cAMP-dependent protein kinase type II-beta regulatory subunit (Prkar2b) in Rattus norvegicus [P12369]

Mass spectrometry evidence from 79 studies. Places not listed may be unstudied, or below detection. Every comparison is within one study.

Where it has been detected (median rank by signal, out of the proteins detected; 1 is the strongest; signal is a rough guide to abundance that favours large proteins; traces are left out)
  nucleus accumbens	rank 170 of 5900 (2 studies, 130 to 200)
  visual cortex	rank 97 of 1900 (1 study)
  ovary	rank 140 of 2400 (1 study)
  cortical neurons	rank 160 of 3300 (2 studies, 140 to 190)
  medial prefrontal cortex	rank 250 of 4500 (1 study)
  medial amygdala	rank 260 of 4500 (1 study)
  frontal cortex	rank 460 of 5800 (2 studies, 190 to 730)
  neocortex	rank 370 of 3300 (1 study)
  hippocampus	rank 500 of 4200 (10 studies, middle half 480 to 740)
  INS-1E cells	rank 820 of 10000 (1 study)
  brain	rank 490 of 3200 (9 studies, middle half 320 to 580)
  cerebral cortex	rank 660 of 3900 (1 study)
  NR8383 cells	rank 640 of 3600 (2 studies, 580 to 710)
  lung	rank 1100 of 5100 (3 studies, 1000 to 1200)
  cardiomyocyte-neuron co-culture	rank 770 of 2500 (1 study)
  lateral septum	rank 1000 of 3800 (1 study)
  thymus	rank 1200 of 3800 (1 study)
  submandibular gland	rank 1400 of 4700 (1 study)
  spinal cord	rank 1600 of 5500 (4 studies, 790 to 2300)
  cerebellum molecular layer	rank 1700 of 5100 (1 study)
  cerebellar white matter	rank 1700 of 4900 (1 study)
  atrial cardiomyocytes	rank 1600 of 4400 (1 study)
  NR8383 macrophages	rank 880 of 1300 (1 study)
  cardiomyocytes	rank 1600 of 4000 (3 studies, 1600 to 1700)
  primitive heart tube	rank 2300 of 7100 (1 study)
  cultured neuronal cells	rank 2200 of 6300 (1 study)
  heart ventricle	rank 1300 of 2100 (1 study)
  spinal dorsal horn	rank 1200 of 1700 (1 study)
  testis	rank 1600 of 3000 (4 studies, 1200 to 2700)
  bone marrow mesenchymal stromal cells	rank 2800 of 7300 (1 study)
  skeletal muscle	rank 2000 of 3400 (1 study)
  INS-1 832/13 cells	rank 1900 of 3200 (1 study)
  neurointermediate lobe of pituitary	rank 3000 of 7400 (2 studies, 2800 to 3100)
  PC12 cells	rank 1900 of 2900 (2 studies, 1200 to 2600)
  spleen	rank 1800 of 2600 (1 study)
  INS-1 cells	rank 2700 of 5000 (1 study)
  heart	rank 2600 of 4400 (3 studies, 2400 to 3000)
  Sertoli cells	rank 2600 of 4400 (1 study)
  heart primordium	rank 3500 of 7200 (1 study)
  trigeminal ganglion	rank 3200 of 4800 (1 study)
  kidney	rank 3700 of 6200 (4 studies, 1400 to 4200)
  glomerulus	rank 4000 of 6200 (1 study)
  left atrium	rank 3900 of 5600 (1 study)

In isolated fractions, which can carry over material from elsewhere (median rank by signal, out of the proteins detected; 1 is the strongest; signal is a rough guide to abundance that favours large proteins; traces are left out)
  cultured neurons, membranes	rank 48 of 2300 (1 study)
  prefrontal cortex, non-synaptic mitochondria	rank 78 of 960 (1 study)
  prefrontal cortex, synaptosomes	rank 190 of 1800 (1 study)
  prefrontal cortex, synaptosol	rank 130 of 850 (1 study)
  striatum, membranes	rank 240 of 2400 (1 study)
  prefrontal cortex, cytosol	rank 170 of 1200 (2 studies)
  hippocampus, synaptoneurosomes	rank 340 of 3800 (1 study)
  INS-1E cells, nucleus	rank 570 of 9300 (1 study)
  frontal cortex, synaptosomes	rank 620 of 6700 (1 study)
  INS-1E cells, membranes	rank 730 of 9300 (1 study)
  INS-1E cells, cytoplasm	rank 940 of 6800 (1 study)
  hippocampus, synaptosomes	rank 580 of 2100 (1 study)

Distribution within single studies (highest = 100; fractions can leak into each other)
  brain 100, lung 15, testis 5, spleen 4, down to kidney 2
  lung 100, skeletal muscle 43, testis 33, kidney 20
  microvascular fragment spheroids 100, angiotumoroids 88, tumor cell spheroids 37
  fractions of INS-1E cells: nucleus 100, membranes 42, cytoplasm 41, whole 40

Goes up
  angiotumoroids of primary rat breast tumor cells co-cultured with adipose-derived microvascular fragments in low-attachment culture vs spheroids of primary rat breast tumor cells grown in low-attachment culture | angiotumoroid (tumor cells plus microvascular fragments) vs tumor cell spheroid | 2.3× (n=4)

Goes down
  membrane-enriched fraction of rat L6 myoblast cell line differentiated into myotubes | 3 days of differentiation vs undifferentiated myoblasts | 1.7× (n=3)
  membrane-enriched fraction of rat L6 myoblast cell line differentiated into myotubes | 7-day myotubes vs undifferentiated myoblasts | 1.6× (n=3)
  neonatal rat ventricular myocytes in culture | Tbx18 transduction vs GFP transduction | 1.3× (n=5)

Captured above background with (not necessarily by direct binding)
  anti-AKAP2 immunoprecipitations from primary rat cardiac fibroblasts | AKAP2 immunoprecipitation vs control IgG | 34× (n=3)

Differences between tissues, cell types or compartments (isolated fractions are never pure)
  Rattus norvegicus brain | synaptic vesicle fraction vs synaptosome fraction | 6.3× lower (n=3)
  Rattus norvegicus | brain vs liver | 4.8× higher (n=3)
  Rattus norvegicus | cardiac fibroblasts vs cardiomyocytes | 1.9× lower (n=3)
  femoral bone tissue of rats | defect callus with scaffold vs contralateral bone, non-diabetic rats, 21 days | 1.7× lower (n=4)
  femoral bone tissue of rats | defect callus with scaffold vs contralateral bone, diabetic rats, 21 days | 2.3× lower (n=4)
  Rattus norvegicus INS-1E cells | nucleus vs total lysate | 2.4× higher (n=3)
  Rattus norvegicus | kidney vs lung | 7.6× lower (n=8, technical repeats)
  Rattus norvegicus | liver vs brain | 27× lower (n=8, technical repeats)
  Rattus norvegicus | lung vs kidney | 4.5× higher (n=4)
  Rattus norvegicus | leg muscle vs kidney | 2.2× higher (n=4)
  Rattus norvegicus | testis vs liver, both fresh frozen | quantified only in testis frozen (n=4)
  Rattus norvegicus | testis vs kidney | 1.7× higher (n=4)
  Rattus norvegicus | testis vs liver | 1.8× higher (n=3)